**PMEI12 (Pectinesterase inhibitor 12) in Arabidopsis thaliana**

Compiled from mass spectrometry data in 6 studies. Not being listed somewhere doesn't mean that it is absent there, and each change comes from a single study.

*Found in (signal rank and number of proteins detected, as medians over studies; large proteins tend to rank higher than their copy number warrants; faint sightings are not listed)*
seed | rank 5400 of 7800 (1 study)

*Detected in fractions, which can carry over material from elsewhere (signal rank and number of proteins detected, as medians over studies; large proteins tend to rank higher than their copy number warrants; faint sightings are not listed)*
seedling, heat-stable proteome | rank 140 of 650 (1 study)

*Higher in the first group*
snap33-1 mutant vs wild type [12-day-old Arabidopsis thaliana seedlings]: 8x (n=3)

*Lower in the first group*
Cvi-0 vs Col-0, imbibed seeds, polysomal fraction [seeds of Arabidopsis thaliana accession Cvi-0 vs seeds of Arabidopsis thaliana accession Col-0]: 4.2x (n=3)
24 h white light vs 0 h (etiolated) [whole seedlings of Arabidopsis thaliana Col-0 grown 3 days in the dark]: 1.9x (n=3)
48 h white light vs 0 h (etiolated) [whole seedlings of Arabidopsis thaliana Col-0 grown 3 days in the dark]: 2.5x (n=3)
72 h white light vs 0 h (etiolated) [whole seedlings of Arabidopsis thaliana Col-0 grown 3 days in the dark]: 6x (n=3)
96 h white light vs 0 h (etiolated) [whole seedlings of Arabidopsis thaliana Col-0 grown 3 days in the dark]: 6.2x (n=3)
rof1 rof2 double mutant vs wild type, both at 22 °C [rof1 rof2 double mutant Arabidopsis thaliana seedlings vs wild-type Arabidopsis thaliana seedlings]: 2.8x (n=3)